Staphylococcus aureus mgrA – HTH-type transcriptional regulator MgrA

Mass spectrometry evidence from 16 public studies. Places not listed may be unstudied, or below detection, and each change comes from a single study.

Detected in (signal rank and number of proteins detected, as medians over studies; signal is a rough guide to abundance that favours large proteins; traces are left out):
cultured cells | rank 180 of 1200 (14 studies, middle half 120 to 320)

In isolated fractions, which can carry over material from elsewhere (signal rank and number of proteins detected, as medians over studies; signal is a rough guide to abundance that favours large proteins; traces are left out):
cultured cells, cytoplasm | rank 180 of 730 (1 study)

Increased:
ciprofloxacin-sensitive Staphylococcus aureus (strain NCTC 8325 background); A549 cell infection environment vs TSB medium: 1.6x (n=3)
Staphylococcus aureus USA300 JE2 strains grown in Mueller-Hinton broth; monensin-resistant mutant 2 vs susceptible parent strain: 1.9x (n=2)
Staphylococcus aureus USA300 JE2 strains grown in Mueller-Hinton broth; monensin-resistant mutant 4 vs susceptible parent strain: 1.9x (n=2)

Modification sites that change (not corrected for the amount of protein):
S118 phosphorylation (Q2G0B1): Staphylococcus aureus NCTC 8325 cells; acidic pH 5.5 vs pH 7.4, wild type: 3.3x lower (n=4)
S121 phosphorylation (Q2G0B1): Staphylococcus aureus NCTC 8325 cells; acidic pH 5.5 vs pH 7.4, wild type: 2.7x lower (n=4)
T66 phosphorylation (Q2G0B1): Staphylococcus aureus NCTC 8325 cells; acidic pH 5.5 vs pH 7.4, wild type: 1.7x lower (n=4)